## vps36 (Vacuolar protein-sorting-associated protein 36) in Danio rerio

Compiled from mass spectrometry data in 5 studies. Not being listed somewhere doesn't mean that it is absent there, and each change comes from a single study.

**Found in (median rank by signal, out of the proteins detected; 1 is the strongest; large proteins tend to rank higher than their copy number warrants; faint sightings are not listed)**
* embryo | #1400 of 7700 (1 study)
* PAC2 cells | #1900 of 6400 (1 study)
* sperm | #1900 of 4700 (1 study)
* atrium | #2200 of 5300 (1 study)
* ventricle | #2300 of 5000 (1 study)
* larval trunk | #3600 of 6800 (1 study)

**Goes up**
* day 18 (early stationary phase) vs day 7 (mid-exponential phase), in zebrafish PAC2 embryonic cell line cultured cells: 1.5x (n=3)